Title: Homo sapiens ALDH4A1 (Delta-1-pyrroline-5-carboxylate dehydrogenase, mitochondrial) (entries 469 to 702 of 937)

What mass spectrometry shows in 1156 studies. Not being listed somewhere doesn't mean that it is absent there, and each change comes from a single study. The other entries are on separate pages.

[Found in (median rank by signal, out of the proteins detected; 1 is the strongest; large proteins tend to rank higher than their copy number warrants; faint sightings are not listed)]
- Hs 578T cells — no. 2100 of 5800 (1 study)
- MelJuSo cells — no. 2300 of 6700 (1 study)
- cancer cell lines — no. 2400 of 6900 (2 studies, 2300 to 2400)
- urine — no. 1300 of 2300 (1 study)
- fibroblastic foci — no. 1500 of 2700 (1 study)
- placenta barrier model — no. 2400 of 7000 (1 study)
- MOLM-13 cells — no. 2200 of 5800 (3 studies, 1900 to 2700)
- HMC3 cells — no. 2600 of 8100 (2 studies, 2300 to 2800)
- luminal progenitor cells — no. 2200 of 5800 (1 study)
- Caco-2 cells (Homo sapiens with Severe acute respiratory syndrome coronavirus 2) — no. 2300 of 6300 (2 studies, 1500 to 3100)
- SKOV3-IP1 cells — no. 2300 of 6300 (1 study)
- NB1 cells — no. 2700 of 8300 (2 studies, 2500 to 2900)
- imBMEP-A cells — no. 1700 of 3500 (1 study)
- PLB-985 cells — no. 2200 of 5900 (1 study)
- DU145 cells — no. 2300 of 6200 (2 studies, 2200 to 2400)
- hTERT RPE-1 cells — no. 2600 of 7800 (2 studies, 1400 to 3800)
- SK-MEL-239 cells — no. 2000 of 4700 (1 study)
- skeletal muscle myotubes — no. 1700 of 3400 (2 studies, 1700 to 1800)
- NB4 cells — no. 2100 of 4900 (2 studies, 1900 to 2300)
- bone marrow leukemic blasts — no. 1400 of 2200 (1 study)
- pancreatic β-like cell spheroids — no. 1400 of 2400 (1 study)
- SW48 cells — no. 1700 of 3400 (1 study)
- hepatocyte-like cells — no. 1700 of 3300 (1 study)
- SK-N-BE(2) cells — no. 2400 of 6600 (2 studies, 1700 to 3200)
- A673 cells — no. 2300 of 5900 (2 studies, 1900 to 2700)
- NCI-H292 cells — no. 1400 of 2000 (1 study)
- JHOC-5 cells — no. 2500 of 6900 (2 studies, 2300 to 2700)
- femoral artery — no. 1800 of 3600 (1 study)
- AGS cells — no. 2200 of 5300 (3 studies, 1300 to 2200)
- colon — no. 2000 of 4400 (7 studies, 880 to 2800)
- K562 cells — no. 2400 of 6200 (20 studies, middle half 1800 to 3000)
- JeKo-1 cells — no. 2300 of 5500 (1 study)
- cortical neurons — no. 1400 of 2200 (1 study)
- carotid artery — no. 1400 of 2200 (1 study)
- macrophages — no. 1900 of 3900 (1 study)
- DAOY cells — no. 2300 of 5900 (2 studies, 1800 to 2900)
- MRC-5 cells (Homo sapiens with Simian adenovirus Y25 with Severe acute respiratory syndrome coronavirus 2) — no. 2300 of 5900 (1 study)
- Mono-Mac-6 cells — no. 2400 of 6000 (1 study)
- Caki-1 cells — no. 1400 of 2200 (1 study)
- MRC-5 cells — no. 2400 of 5900 (1 study)
- HEK293 Flp-In cells — no. 2800 of 8400 (1 study)
- 1321N1 cells — no. 3200 of 11000 (1 study)
- cardiac fibroblasts — no. 1900 of 3900 (1 study)
- NUGC-4 cells — no. 1500 of 2300 (1 study)
- skin fibroblasts — no. 1900 of 3900 (8 studies, middle half 1400 to 2100)
- amniotic fluid cells — no. 1600 of 2700 (1 study)
- glioma stem cells — no. 2600 of 7000 (3 studies, 2300 to 2600)
- MDA-MB-415 cells — no. 2000 of 4000 (1 study)
- olfactory mucosa — no. 1800 of 3300 (1 study)
- colon goblet cells — no. 2600 of 6800 (1 study)
- cancer-associated fibroblasts — no. 2600 of 6700 (2 studies, 2200 to 2900)
- aortic valve — no. 1900 of 3800 (1 study)
- Ewing sarcoma cells — no. 2700 of 7300 (1 study)
- T-REx-293 cells — no. 2600 of 7100 (2 studies, 2200 to 3000)
- dental pulp stem cells — no. 2100 of 4400 (1 study)
- Jurkat cells — no. 2600 of 6700 (12 studies, middle half 1900 to 2900)
- brain microvascular endothelial cells — no. 2200 of 4900 (5 studies, 1700 to 3000)
- pericytes (Homo sapiens with Severe acute respiratory syndrome coronavirus 2) — no. 2500 of 6500 (1 study)
- RKO cells — no. 2400 of 5900 (7 studies, 1900 to 3300)
- pericytes (Homo sapiens with Human immunodeficiency virus 1 with Severe acute respiratory syndrome coronavirus 2) — no. 2500 of 6500 (1 study)
- glioblastoma stem cells — no. 1700 of 2900 (2 studies, 1100 to 2300)
- RD cells — no. 2800 of 7700 (2 studies, 2300 to 3200)
- mesenchymal stem cells — no. 2500 of 6300 (3 studies, 1100 to 3000)
- MUTZ-3 cells — no. 2000 of 4200 (1 study)
- KM12 cells — no. 2400 of 5500 (2 studies, 940 to 3800)
- RH36 cells — no. 2100 of 4300 (1 study)
- lymphoma cell lines — no. 3100 of 9100 (1 study)
- 2102Ep cells — no. 1800 of 3200 (1 study)
- uterine fluid — no. 1600 of 2400 (1 study)
- HFFF-TERT fibroblasts (Homo sapiens with human cytomegalovirus) — no. 2400 of 5800 (1 study)
- DLD-1 cells — no. 2800 of 7800 (4 studies, 2600 to 3100)
- HCT116 cells — no. 2500 of 6000 (24 studies, middle half 2200 to 3000)
- T-ALL cells — no. 2800 of 7500 (1 study)
- EBC-1 cells — no. 2300 of 5000 (2 studies, 2000 to 2600)
- SH-SY5Y cells — no. 2800 of 7500 (11 studies, middle half 2500 to 3200)
- CuFi-5 cells — no. 2000 of 3700 (1 study)
- A431 cells — no. 2900 of 8000 (2 studies, 2900 to 3000)
- prostate cancer organoids — no. 2800 of 7100 (1 study)
- COR-L24 cells — no. 3100 of 8500 (1 study)
- HL-60 cells — no. 2300 of 4800 (2 studies, 2200 to 2400)
- pancreatic ductal adenocarcinoma xenograft (Homo sapiens with Mus musculus) — no. 1800 of 2800 (1 study)
- KMS-34 cells — no. 2300 of 4700 (1 study)
- iPSC-derived myoblasts — no. 2600 of 5700 (1 study)
- HEK293T cells — no. 2700 of 6300 (27 studies, middle half 2100 to 3200)
- coronary artery smooth muscle cells — no. 2000 of 3600 (2 studies, 1800 to 2300)
- peripheral blood leukocytes — no. 2200 of 4100 (1 study)
- HUVEC — no. 2700 of 6500 (5 studies, 2200 to 2900)
- LUHMES cells — no. 2300 of 4700 (2 studies, 1700 to 3000)
- RS4;11 cells — no. 2600 of 5800 (1 study)
- colon submucosa/wall — no. 1900 of 3000 (1 study)
- HAP1 cells — no. 2900 of 7100 (10 studies, middle half 2400 to 3400)
- cholangiocytes — no. 3000 of 7500 (1 study)
- CCRF-CEM cells — no. 2100 of 3600 (1 study)
- HBEC3-KT cells — no. 2300 of 4600 (1 study)
- myospheres — no. 1700 of 2500 (1 study)
- iPSC-derived podocytes — no. 2000 of 3400 (1 study)
- H460 cells — no. 2800 of 6500 (1 study)
- tumor-associated macrophages — no. 2400 of 4700 (2 studies, 1700 to 3100)
- HSMM-C3 cells — no. 2200 of 4100 (1 study)
- MCF10A cells — no. 3000 of 7200 (5 studies, 1400 to 4100)
- colon mucosa — no. 2300 of 4200 (3 studies, 2000 to 2800)
- Caco-2 cells — no. 2700 of 6000 (4 studies, 1500 to 3500)
- dermal lymphatic endothelial cells — no. 2400 of 4600 (1 study)
- MDA-MB-231 cells — no. 2600 of 5500 (16 studies, middle half 2300 to 3300)
- CHLA-266 cells — no. 1800 of 2700 (1 study)
- OE19 cells — no. 2000 of 3200 (1 study)
- SNU-387 cells — no. 2800 of 6300 (2 studies, 2300 to 3300)
- OVCAR-8 cells — no. 2800 of 6300 (2 studies, 2400 to 3200)
- OCI cells — no. 1800 of 2600 (1 study)
- A549-ACE2 cells (Homo sapiens with Severe acute respiratory syndrome coronavirus 2) — no. 2800 of 6000 (2 studies, 1600 to 3900)
- SNU-C5 cells (Homo sapiens with Escherichia coli) — no. 3400 of 9100 (1 study)
- RPMI 8226 cells — no. 2500 of 4900 (1 study)
- DKFZ-BT40 cells — no. 2700 of 5600 (1 study)
- SK-N-BE(2)-C cells — no. 2500 of 4700 (1 study)
- THP-1 cells — no. 2800 of 5900 (9 studies, middle half 2300 to 3400)
- C-28/I2 cells — no. 2200 of 3800 (1 study)
- SD-1 cells — no. 2700 of 5700 (1 study)
- Hs 766T cells — no. 1900 of 2700 (1 study)
- trophectoderm-like cells — no. 3400 of 8600 (1 study)
- MM.1S cells — no. 2800 of 5900 (7 studies, 1200 to 3700)
- OPM-2 cells — no. 3300 of 8100 (1 study)
- KBM-7 cells — no. 3200 of 7500 (1 study)
- A549 cells (Homo sapiens with Human adenovirus C serotype 5) — no. 2700 of 5600 (1 study)
- myoblasts (Homo sapiens with Zika virus) — no. 2100 of 3300 (1 study)
- CD4+ T cells — no. 3200 of 7700 (2 studies, 3000 to 3400)
- N/TERT keratinocytes — no. 2500 of 4700 (1 study)
- A549 cells (Homo sapiens with Influenza B virus) — no. 2700 of 5300 (1 study)
- HCT-15 cells — no. 2800 of 5900 (2 studies, 1800 to 3800)
- intestinal organoid monolayers (Homo sapiens with microbial community) — no. 2900 of 6300 (1 study)
- MKL-1 cells (Homo sapiens with Merkel cell polyomavirus) — no. 2300 of 3900 (1 study)
- SNU-C5 cells — no. 3300 of 8000 (1 study)
- myoblasts — no. 2200 of 3400 (1 study)
- MOLT-4 cells — no. 2700 of 5000 (1 study)
- jejunal enteroids — no. 3100 of 6700 (1 study)
- OVCAR-3 cells — no. 3500 of 8700 (2 studies, 3500 to 3600)
- transplanted colon organoids — no. 2600 of 4700 (1 study)
- Flp-In 293 cells — no. 3300 of 7700 (1 study)
- MM6 cells — no. 3000 of 5900 (1 study)
- CD4+ CAR-T cells — no. 2700 of 5100 (1 study)
- RPTEC/TERT1 cells — no. 2400 of 4000 (1 study)
- OMM2.3 cells — no. 2200 of 3300 (1 study)
- MEG-01 cells — no. 3300 of 7300 (2 studies, 1600 to 5000)
- T2 cells — no. 2700 of 4700 (1 study)
- BT40 cells — no. 2700 of 4600 (1 study)
- A375 cells — no. 3300 of 7000 (6 studies, 2700 to 4900)
- pancreatic tumor epithelium — no. 2200 of 3200 (1 study)
- tonsil — no. 2800 of 5000 (1 study)
- THP-1 macrophages — no. 3000 of 5600 (3 studies, 2900 to 3700)
- intracellular in epithelial cells (Pseudomonas aeruginosa with Homo sapiens) — no. 2600 of 4200 (1 study)
- coronary artery endothelial cells — no. 2800 of 4800 (2 studies, 2400 to 3100)
- 451Lu cells — no. 2500 of 4000 (1 study)
- lung microvascular endothelial cells — no. 2700 of 4600 (1 study)
- granulosa cells — no. 2900 of 5200 (2 studies, 2500 to 3200)
- bone marrow mesenchymal progenitor cells — no. 2400 of 3500 (1 study)
- carotid atherosclerotic plaque — no. 2700 of 4400 (1 study)
- AMO-1 cells — no. 2900 of 5300 (1 study)
- patient-derived glioblastoma cells — no. 2600 of 4100 (1 study)
- UM-UC-3 cells — no. 2600 of 4100 (2 studies, 1600 to 3600)
- anterior lens capsule — no. 3000 of 5500 (1 study)
- 1BR3-hTERT cells — no. 3500 of 7400 (1 study)
- OV231 cells — no. 3500 of 7200 (1 study)
- SKM-1 cells — no. 3200 of 6000 (1 study)
- THP-1 macrophages (Homo sapiens with Vaccinia virus) — no. 3500 of 7200 (1 study)
- pancreatic stellate cells — no. 2700 of 4200 (1 study)
- BJ-5ta cells — no. 3300 of 6400 (1 study)
- Capan-2 cells — no. 2900 of 4900 (1 study)
- MEL202 R625G-DEG cells — no. 3700 of 7900 (1 study)
- OECM-1 cells — no. 3400 of 6700 (1 study)
- HEL92.1.7 cells — no. 3200 of 5800 (1 study)
- AsPC-1 cells — no. 3100 of 5300 (2 studies, 2800 to 3500)
- lentoid bodies — no. 4000 of 8700 (1 study)
- U251 cells — no. 3100 of 5200 (3 studies, 2400 to 3600)
- SK-MEL-147 cells — no. 3900 of 8000 (1 study)
- colon cancer cells — no. 3400 of 6100 (1 study)
- hESC-derived organoids — no. 3700 of 7200 (1 study)
- SK-N-BE(2) cells (Homo sapiens with Human alphaherpesvirus 3) — no. 3300 of 5600 (1 study)
- Huh7 xenograft tumor (Homo sapiens with Mus musculus) — no. 2900 of 4400 (1 study)
- QBI-293 cells — no. 3700 of 7000 (1 study)
- LS1034 cells — no. 4000 of 7900 (1 study)
- ML-2 cells — no. 3400 of 5800 (1 study)
- SCC13 cells — no. 3000 of 4400 (1 study)
- DKFZ-BT66 cells — no. 3500 of 5700 (1 study)
- JJN-3 cells — no. 4200 of 8400 (1 study)
- HPAF-II cells — no. 3300 of 4900 (1 study)
- KCNR cells — no. 4400 of 8700 (1 study)
- OV81.2 cells — no. 4000 of 7200 (1 study)
- LPS141 cells — no. 3900 of 6600 (1 study)
- NCI-H1568 cells — no. 4100 of 7200 (1 study)
- HMy2.C1R cells — no. 4300 of 7700 (1 study)
- cultured breast cell line — no. 4100 of 6900 (1 study)
- SEM cells — no. 4400 of 8100 (1 study)
- BLM cells — no. 4300 of 7700 (1 study)
- A549-ACE2 cells (Homo sapiens with Severe acute respiratory syndrome-related coronavirus) — no. 3900 of 5700 (1 study)
- Mast97 cells — no. 5000 of 8700 (1 study)
- LM2 cells — no. 4600 of 7400 (1 study)
- HT-1080 cells — no. 5000 of 8500 (2 studies, 4900 to 5000)
- CD8+ CAR-T cells — no. 4400 of 6400 (1 study)
- MAST109 cells — no. 5300 of 8700 (1 study)
- LP-1 cells — no. 5200 of 8100 (1 study)
- PSN1 cells — no. 5600 of 8900 (1 study)

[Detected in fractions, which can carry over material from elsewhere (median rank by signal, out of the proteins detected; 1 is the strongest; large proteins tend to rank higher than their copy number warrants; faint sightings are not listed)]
- liver, low-speed pellet — no. 45 of 3600 (1 study)
- kidney tubulointerstitium, extracellular matrix-enriched fraction — no. 37 of 1500 (1 study)
- HepG2 cells, mitochondria — no. 73 of 1700 (1 study)
- substantia nigra, synaptosomes — no. 63 of 1100 (1 study)
- liver, RIPA-soluble fraction — no. 100 of 2200 (1 study)
- liver, mitochondria — no. 54 of 480 (1 study)
- glomerulus, extracellular matrix-enriched fraction — no. 86 of 1100 (1 study)
- retinal pigment epithelium, mitochondria-enriched fraction — no. 180 of 4100 (1 study)
- glomerulus, cellular fraction — no. 130 of 2300 (1 study)
- liver, S9 fraction — no. 86 of 850 (1 study)
- angular gyrus, sarkosyl-insoluble fraction — no. 300 of 7500 (1 study)
- kidney tubulointerstitium, cellular fraction — no. 160 of 2000 (1 study)
- liver, microsomes — no. 230 of 3800 (1 study)
- adipocytes, mitochondria — no. 180 of 2000 (1 study)
- liver, RIPA-insoluble fraction — no. 180 of 1600 (1 study)
- Brodmann area 39 cortex, sarkosyl-insoluble fraction — no. 160 of 1200 (1 study)
- spinal cord, synaptoneurosomes — no. 340 of 5500 (1 study)
- white matter, extracellular vesicles — no. 300 of 3500 (1 study)
- retina, lysis buffer extract — no. 340 of 4400 (1 study)
- substantia nigra pars compacta, neuromelanin granules — no. 180 of 1200 (1 study)
- DOK cells, migrasomes — no. 250 of 2300 (1 study)
- cerebral cortex, synaptoneurosomes — no. 410 of 5400 (1 study)
- HCT116 cells, mitochondria — no. 200 of 1000 (1 study)
- brain, total lysate — no. 210 of 1100 (1 study)
- fibroblasts, mitochondria — no. 340 of 2300 (1 study)
- skeletal muscle, mitochondria-enriched fraction — no. 230 of 1100 (1 study)
- frontal cortex, high-speed pellet — no. 230 of 1100 (1 study)
- PC-3 cells, membranes — no. 500 of 4600 (1 study)
- kidney organoids, extracellular matrix — no. 450 of 3500 (1 study)
- substantia nigra, neuromelanin granules — no. 330 of 1800 (1 study)
- frontal cortex, aggregate-depleted supernatant — no. 310 of 1500 (1 study)
- fibroblasts, mitochondria-enriched membranes — no. 450 of 3100 (1 study)
- angular gyrus, Sarkosyl-soluble fraction — no. 540 of 4000 (1 study)
- U2OS cells, mitochondria-enriched membranes — no. 580 of 3900 (1 study)